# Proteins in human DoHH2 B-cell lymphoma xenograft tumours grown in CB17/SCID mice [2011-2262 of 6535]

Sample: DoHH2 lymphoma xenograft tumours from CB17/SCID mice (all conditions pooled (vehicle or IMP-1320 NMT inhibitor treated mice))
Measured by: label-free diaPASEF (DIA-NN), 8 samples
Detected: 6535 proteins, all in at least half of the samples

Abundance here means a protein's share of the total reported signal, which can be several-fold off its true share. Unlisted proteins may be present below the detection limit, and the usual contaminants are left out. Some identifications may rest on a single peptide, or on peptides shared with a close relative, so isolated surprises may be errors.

2011. TPX2 – Targeting protein for Xklp2; 57 ppm
2012. NBN – Nibrin; 57 ppm
2013. VAMP2/VAMP3 – Vesicle-associated membrane protein 2; 57 ppm
2014. PSMF1 – Proteasome inhibitor PI31 subunit; 57 ppm
2015. QNG1 – Queuosine 5'-phosphate N-glycosylase/hydrolase; 57 ppm
2016. CNOT7 – CCR4-NOT transcription complex subunit 7; 57 ppm
2017. SLC3A2 – Amino acid transporter heavy chain SLC3A2; 57 ppm
2018. SMC5 – Structural maintenance of chromosomes protein 5; 57 ppm
2019. MAP2K1 – Dual specificity mitogen-activated protein kinase kinase 1; 57 ppm
2020. GAMT – Guanidinoacetate N-methyltransferase; 57 ppm
2021. RBPJ – Recombining binding protein suppressor of hairless; 57 ppm
2022. GPX5 – Epididymal secretory glutathione peroxidase; 57 ppm
2023. MRPL50 – Large ribosomal subunit protein mL50; 57 ppm
2024. CUL4B/CUL4A – Cullin-4B; 57 ppm
2025. STX12 – Syntaxin-12; 57 ppm
2026. NCK1 – SH2/SH3 adapter protein NCK1; 57 ppm
2027. ATPAF2 – ATP synthase mitochondrial F1 complex assembly factor 2; 57 ppm
2028. GNS – N-acetylglucosamine-6-sulfatase; 56 ppm
2029. PTPN18 – Tyrosine-protein phosphatase non-receptor type 18; 56 ppm
2030. DCAF7 – DDB1- and CUL4-associated factor 7; 56 ppm
2031. POLD3 – DNA polymerase delta subunit 3; 56 ppm
2032. BSG – Basigin; 56 ppm
2033. ATP6V1C1 – V-type proton ATPase subunit C 1; 56 ppm
2034. HIKESHI – Protein Hikeshi; 56 ppm
2035. DNAJC17 – DnaJ homolog subfamily C member 17; 56 ppm
2036. CDC16 – Cell division cycle protein 16 homolog; 56 ppm
2037. IK – Protein Red; 56 ppm
2038. TFIP11 – Tuftelin-interacting protein 11; 56 ppm
2039. KCTD12 – BTB/POZ domain-containing protein KCTD12; 56 ppm
2040. KIFAP3 – Kinesin-associated protein 3; 56 ppm
2041. URM1 – Ubiquitin-related modifier 1; 56 ppm, seen in 7 of 8
2042. UMPS – Uridine 5'-monophosphate synthase; 55 ppm
2043. UFD1 – Ubiquitin recognition factor in ER-associated degradation protein 1; 55 ppm
2044. FUBP3 – Far upstream element-binding protein 3; 55 ppm
2045. NADK – NAD kinase; 55 ppm
2046. QKI – KH domain-containing RNA-binding protein QKI; 55 ppm
2047. FIP1L1 – Pre-mRNA 3'-end-processing factor FIP1; 55 ppm
2048. STAT5B/STAT5A – Signal transducer and activator of transcription 5B; 55 ppm
2049. CDKN2AIP – CDKN2A-interacting protein; 55 ppm
2050. PIP4K2A – Phosphatidylinositol 5-phosphate 4-kinase type-2 alpha; 55 ppm
2051. CWC27 – Spliceosome-associated protein CWC27 homolog; 55 ppm
2052. XRCC1 – DNA repair protein XRCC1; 55 ppm
2053. CUL2 – Cullin-2; 55 ppm
2054. COPS6 – COP9 signalosome complex subunit 6; 55 ppm
2055. PDE6D – Retinal rod rhodopsin-sensitive cGMP 3',5'-cyclic phosphodiesterase subunit delta; 55 ppm
2056. TCOF1 – Treacle protein; 55 ppm
2057. CHMP2B – Charged multivesicular body protein 2b; 55 ppm
2058. MRPL46 – Large ribosomal subunit protein mL46; 55 ppm
2059. MBD2 – Methyl-CpG-binding domain protein 2; 55 ppm
2060. SNX15 – Sorting nexin-15; 55 ppm
2061. MRPL48 – Large ribosomal subunit protein mL48; 55 ppm
2062. EEFSEC – Selenocysteine-specific elongation factor; 55 ppm
2063. CSNK2A1/CSNK2A3 – Casein kinase II subunit alpha; 55 ppm
2064. TTC9C – Tetratricopeptide repeat protein 9C; 54 ppm
2065. KIF15 – Kinesin-like protein KIF15; 54 ppm
2066. PITPNA – Phosphatidylinositol transfer protein alpha isoform; 54 ppm
2067. SAMD9 – Sterile alpha motif domain-containing protein 9; 54 ppm
2068. NAT10 – RNA cytidine acetyltransferase; 54 ppm
2069. FN3KRP – Ketosamine-3-kinase; 54 ppm
2070. LAMTOR2 – Ragulator complex protein LAMTOR2; 54 ppm
2071. MRPL53 – Large ribosomal subunit protein mL53; 54 ppm
2072. MRPS9 – Small ribosomal subunit protein uS9m; 54 ppm
2073. PURA – Transcriptional activator protein Pur-alpha; 54 ppm
2074. USP9X – Ubiquitin carboxyl-terminal hydrolase 9X; 54 ppm
2075. ARIH1 – E3 ubiquitin-protein ligase ARIH1; 54 ppm
2076. TARS2 – Threonine--tRNA ligase, mitochondrial; 54 ppm
2077. MRPL23 – Large ribosomal subunit protein uL23m; 54 ppm
2078. GSK3B – Glycogen synthase kinase-3 beta; 54 ppm
2079. ESYT1 – Extended synaptotagmin-1; 54 ppm
2080. BZW2 – eIF5-mimic protein 1; 54 ppm
2081. MMAB – Corrinoid adenosyltransferase MMAB; 54 ppm
2082. PLCB3 – 1-phosphatidylinositol 4,5-bisphosphate phosphodiesterase beta-3; 54 ppm
2083. TMF1 – TATA element modulatory factor; 54 ppm
2084. SRRT – Serrate RNA effector molecule homolog; 54 ppm
2085. POLR1A – DNA-directed RNA polymerase I subunit RPA1; 54 ppm
2086. TMA7 – Translation machinery-associated protein 7; 54 ppm
2087. MME – Neprilysin; 54 ppm
2088. TRIP13 – Pachytene checkpoint protein 2 homolog; 54 ppm
2089. PTK2B – Protein-tyrosine kinase 2-beta; 54 ppm
2090. SYAP1 – Synapse-associated protein 1; 54 ppm
2091. GNE – Bifunctional UDP-N-acetylglucosamine 2-epimerase/N-acetylmannosamine kinase; 53 ppm
2092. CTBP2 – C-terminal-binding protein 2; 53 ppm
2093. PCIF1 – mRNA (2'-O-methyladenosine-N(6)-)-methyltransferase; 53 ppm
2094. PYCR2 – Pyrroline-5-carboxylate reductase 2; 53 ppm
2095. CBR4 – 3-oxoacyl-[acyl-carrier-protein] reductase; 53 ppm
2096. HMGN2 – Non-histone chromosomal protein HMG-17; 53 ppm, seen in 6 of 8
2097. MRPL38 – Large ribosomal subunit protein mL38; 53 ppm
2098. CCNB1 – G2/mitotic-specific cyclin-B1; 53 ppm
2099. CHRAC1 – Chromatin accessibility complex protein 1; 53 ppm
2100. PWP1 – Periodic tryptophan protein 1 homolog; 53 ppm
2101. BAG6 – Large proline-rich protein BAG6; 53 ppm
2102. TLK2/TLK1 – Serine/threonine-protein kinase tousled-like 2; 53 ppm
2103. RP2 – Protein XRP2; 53 ppm
2104. PALM2AKAP2 – PALM2-AKAP2 fusion protein; 53 ppm
2105. LAMP2 – Lysosome-associated membrane glycoprotein 2; 53 ppm
2106. FAF1 – FAS-associated factor 1; 53 ppm
2107. MRGBP – MRG/MORF4L-binding protein; 53 ppm
2108. SCFD1 – Sec1 family domain-containing protein 1; 53 ppm
2109. DCTN4 – Dynactin subunit 4; 53 ppm
2110. MCMBP – Mini-chromosome maintenance complex-binding protein; 53 ppm
2111. ZBTB8OS – Protein archease; 53 ppm
2112. CHMP2A – Charged multivesicular body protein 2a; 53 ppm
2113. NLE1 – Notchless protein homolog 1; 53 ppm
2114. AMPD2 – AMP deaminase 2; 53 ppm
2115. MRRF – Ribosome-recycling factor, mitochondrial; 52 ppm
2116. PPWD1 – Peptidylprolyl isomerase domain and WD repeat-containing protein 1; 52 ppm
2117. CENPH – Centromere protein H; 52 ppm
2118. ARRB1 – Beta-arrestin-1; 52 ppm
2119. NT5DC1 – 5'-nucleotidase domain-containing protein 1; 52 ppm
2120. STAT3 – Signal transducer and activator of transcription 3; 52 ppm
2121. NUDT4 – Diphosphoinositol polyphosphate phosphohydrolase 2; 52 ppm
2122. SNX5 – Sorting nexin-5; 52 ppm
2123. COPS7B – COP9 signalosome complex subunit 7b; 52 ppm
2124. LAMTOR1 – Ragulator complex protein LAMTOR1; 52 ppm
2125. ARHGEF6/ARHGEF7 – Rho guanine nucleotide exchange factor 6; 52 ppm
2126. PDK1 – [Pyruvate dehydrogenase (acetyl-transferring)] kinase isozyme 1, mitochondrial; 52 ppm
2127. MPI – Mannose-6-phosphate isomerase; 52 ppm
2128. WASHC2C/WASHC2A – WASH complex subunit 2C; 52 ppm
2129. GEMIN5 – Gem-associated protein 5; 52 ppm
2130. RALA/RALB – Ras-related protein Ral-A; 52 ppm
2131. PCLAF – PCNA-associated factor; 52 ppm
2132. POLE4 – DNA polymerase epsilon subunit 4; 52 ppm
2133. SH3GLB1 – Endophilin-B1; 52 ppm
2134. KIF22 – Kinesin-like protein KIF22; 52 ppm
2135. LIN7C/LIN7B/LIN7A – Protein lin-7 homolog C; 52 ppm
2136. SMARCD2 – SWI/SNF-related matrix-associated actin-dependent regulator of chromatin subfamily D member 2; 52 ppm
2137. CAB39 – Calcium-binding protein 39; 52 ppm
2138. TIMM10 – Mitochondrial import inner membrane translocase subunit Tim10; 52 ppm
2139. ACYP2 – Acylphosphatase-2; 52 ppm
2140. RAB4A – Ras-related protein Rab-4A; 52 ppm
2141. DHX36 – ATP-dependent DNA/RNA helicase DHX36; 52 ppm
2142. PPP2R5D/PPP2R5C – Serine/threonine-protein phosphatase 2A 56 kDa regulatory subunit delta isoform; 52 ppm
2143. MCRIP1 – Mapk-regulated corepressor-interacting protein 1; 51 ppm
2144. CRAT – Carnitine O-acetyltransferase; 51 ppm
2145. GCH1 – GTP cyclohydrolase 1; 51 ppm
2146. PCYT2 – Ethanolamine-phosphate cytidylyltransferase; 51 ppm
2147. NDUFA5 – NADH dehydrogenase [ubiquinone] 1 alpha subcomplex subunit 5; 51 ppm
2148. SH3GLB2 – Endophilin-B2; 51 ppm
2149. FDXR – NADPH:adrenodoxin oxidoreductase, mitochondrial; 51 ppm
2150. RFC1 – Replication factor C subunit 1; 51 ppm
2151. COA6 – Cytochrome c oxidase assembly factor 6 homolog; 51 ppm
2152. OAS1 – 2'-5'-oligoadenylate synthase 1; 51 ppm
2153. P4HA1 – Prolyl 4-hydroxylase subunit alpha-1; 51 ppm
2154. AGFG1 – Arf-GAP domain and FG repeat-containing protein 1; 51 ppm
2155. YRDC – Threonylcarbamoyl-AMP synthase; 51 ppm
2156. NUP54 – Nucleoporin p54; 51 ppm
2157. SDCBP – Syntenin-1; 51 ppm
2158. STK24/STK26 – Serine/threonine-protein kinase 24; 51 ppm
2159. CAPN7 – Calpain-7; 51 ppm
2160. INPP5D – Phosphatidylinositol 3,4,5-trisphosphate 5-phosphatase 1; 51 ppm
2161. LIMA1 – LIM domain and actin-binding protein 1; 51 ppm
2162. FAM98A – Protein FAM98A; 51 ppm
2163. DNASE2 – Deoxyribonuclease-2-alpha; 51 ppm
2164. EED – Polycomb protein EED; 51 ppm
2165. PLIN1 – Perilipin-1; 51 ppm
2166. SART1 – U4/U6.U5 tri-snRNP-associated protein 1; 51 ppm
2167. XRCC4 – DNA repair protein XRCC4; 51 ppm
2168. ACTR10 – Actin-related protein 10; 51 ppm
2169. SMAP1 – Stromal membrane-associated protein 1; 51 ppm
2170. RAB5B – Ras-related protein Rab-5B; 51 ppm
2171. CEP43 – Centrosomal protein 43; 50 ppm
2172. CTSS – Cathepsin S; 50 ppm
2173. UBAP2 – Ubiquitin-associated protein 2; 50 ppm
2174. ZNHIT3 – Zinc finger HIT domain-containing protein 3; 50 ppm
2175. UBQLN2 – Ubiquilin-2; 50 ppm
2176. ZCCHC8 – Zinc finger CCHC domain-containing protein 8; 50 ppm
2177. NME2P1 – Putative nucleoside diphosphate kinase; 50 ppm
2178. YME1L1 – ATP-dependent zinc metalloprotease YME1L1; 50 ppm
2179. BUB1B – Mitotic checkpoint serine/threonine-protein kinase BUB1 beta; 50 ppm
2180. NCBP3 – Nuclear cap-binding protein subunit 3; 50 ppm
2181. SEPTIN11 – Septin-11; 50 ppm
2182. ALKBH5 – RNA demethylase ALKBH5; 50 ppm
2183. DUSP12 – Dual specificity protein phosphatase 12; 50 ppm
2184. LUC7L2 – Putative RNA-binding protein Luc7-like 2; 50 ppm
2185. CLINT1 – Clathrin interactor 1; 50 ppm
2186. EIF2AK2 – Interferon-induced, double-stranded RNA-activated protein kinase; 50 ppm
2187. ANXA6 – Annexin A6; 50 ppm
2188. WDR5 – WD repeat-containing protein 5; 50 ppm
2189. AP1G2 – AP-1 complex subunit gamma-like 2; 50 ppm
2190. NELFA – Negative elongation factor A; 50 ppm
2191. ALDH1B1 – Aldehyde dehydrogenase X, mitochondrial; 50 ppm
2192. RPL26L1 – Ribosomal protein uL24-like; 50 ppm
2193. LANCL2 – LanC-like protein 2; 50 ppm
2194. NHLRC2 – NHL repeat-containing protein 2; 50 ppm
2195. KRAS/NRAS – GTPase KRas; 50 ppm
2196. LRRC40 – Leucine-rich repeat-containing protein 40; 50 ppm
2197. MAP2K3 – Dual specificity mitogen-activated protein kinase kinase 3; 50 ppm
2198. DDX23 – Probable ATP-dependent RNA helicase DDX23; 50 ppm
2199. TRAPPC10 – Trafficking protein particle complex subunit 10; 49 ppm
2200. CLTB – Clathrin light chain B; 49 ppm
2201. LCMT1 – Leucine carboxyl methyltransferase 1; 49 ppm
2202. ZC3H4 – Zinc finger CCCH domain-containing protein 4; 49 ppm
2203. HGS – Hepatocyte growth factor-regulated tyrosine kinase substrate; 49 ppm
2204. CUX1 – Homeobox protein cut-like 1; 49 ppm
2205. NRF1 – Nuclear respiratory factor 1; 49 ppm
2206. MRPL18 – Large ribosomal subunit protein uL18m; 49 ppm
2207. NUP153 – Nuclear pore complex protein Nup153; 49 ppm
2208. NXF1 – Nuclear RNA export factor 1; 49 ppm
2209. NCAPH – Condensin complex subunit 2; 49 ppm
2210. GLTP – Glycolipid transfer protein; 49 ppm
2211. ACTN3/ACTN2/ACTN1 – Alpha-actinin-3; 49 ppm
2212. LYPLA2 – Acyl-protein thioesterase 2; 49 ppm
2213. PCCB – Propionyl-CoA carboxylase beta chain, mitochondrial; 49 ppm
2214. IRF3 – Interferon regulatory factor 3; 49 ppm
2215. IKBKG – NF-kappa-B essential modulator; 49 ppm
2216. HELZ – Probable helicase with zinc finger domain; 49 ppm
2217. MPHOSPH6 – M-phase phosphoprotein 6; 49 ppm
2218. MORF4L2 – Mortality factor 4-like protein 2; 49 ppm
2219. PTBP3 – Polypyrimidine tract-binding protein 3; 49 ppm
2220. POLR2I – DNA-directed RNA polymerase II subunit RPB9; 49 ppm
2221. PUM1/PUM2 – Pumilio homolog 1; 49 ppm
2222. GINS1 – DNA replication complex GINS protein PSF1; 49 ppm
2223. WTAP – Pre-mRNA-splicing regulator WTAP; 48 ppm
2224. CSTF3 – Cleavage stimulation factor subunit 3; 48 ppm
2225. NSUN5 – 28S rRNA (cytosine-C(5))-methyltransferase; 48 ppm
2226. NFATC2IP – NFATC2-interacting protein; 48 ppm
2227. SNAP23 – Synaptosomal-associated protein 23; 48 ppm
2228. ATAD3A/ATAD3B – ATPase family AAA domain-containing protein 3A; 48 ppm
2229. ZNF326 – DBIRD complex subunit ZNF326; 48 ppm
2230. DDX59 – Probable ATP-dependent RNA helicase DDX59; 48 ppm
2231. GPN1 – GPN-loop GTPase 1; 48 ppm
2232. DNAJB2/DNAJB6 – DnaJ homolog subfamily B member 2; 48 ppm
2233. HSP90AA4P – Putative heat shock protein HSP 90-alpha A4; 48 ppm
2234. PTPRC – Receptor-type tyrosine-protein phosphatase C; 48 ppm
2235. GCLC – Glutamate--cysteine ligase catalytic subunit; 48 ppm
2236. RASSF2 – Ras association domain-containing protein 2; 48 ppm
2237. MED18 – Mediator of RNA polymerase II transcription subunit 18; 48 ppm
2238. PPP4R3A – Serine/threonine-protein phosphatase 4 regulatory subunit 3A; 48 ppm
2239. PIP4K2B – Phosphatidylinositol 5-phosphate 4-kinase type-2 beta; 48 ppm
2240. DDX3Y/DDX3X – ATP-dependent RNA helicase DDX3Y; 48 ppm
2241. DAB2 – Disabled homolog 2; 48 ppm
2242. KPNA6 – Importin subunit alpha-7; 48 ppm
2243. RPUSD2 – Pseudouridylate synthase RPUSD2; 48 ppm
2244. RAB4B/RAB4A – Ras-related protein Rab-4B; 48 ppm
2245. EML2 – Echinoderm microtubule-associated protein-like 2; 48 ppm
2246. GNL3L – Guanine nucleotide-binding protein-like 3-like protein; 48 ppm
2247. UFL1 – E3 UFM1-protein ligase 1; 48 ppm
2248. ARRB2 – Beta-arrestin-2; 48 ppm
2249. HK2/HK1 – Hexokinase-2; 48 ppm
2250. CRYAB – Alpha-crystallin B chain; 48 ppm
2251. GPD1L – Glycerol-3-phosphate dehydrogenase 1-like protein; 47 ppm
2252. NENF – Neudesin; 47 ppm
2253. WBP11 – WW domain-binding protein 11; 47 ppm
2254. ATP6V1D – V-type proton ATPase subunit D; 47 ppm
2255. POLR1G – DNA-directed RNA polymerase I subunit RPA34; 47 ppm
2256. OGN – Mimecan; 47 ppm
2257. UBA5 – Ubiquitin-like modifier-activating enzyme 5; 47 ppm
2258. ATP1B3 – Sodium/potassium-transporting ATPase subunit beta-3; 47 ppm
2259. PWP2 – Periodic tryptophan protein 2 homolog; 47 ppm
2260. SPARC – SPARC; 47 ppm
2261. TRAPPC1 – Trafficking protein particle complex subunit 1; 47 ppm
2262. SMARCA4/SMARCA2 – SWI/SNF-related matrix-associated actin-dependent regulator of chromatin subfamily A member 4; 47 ppm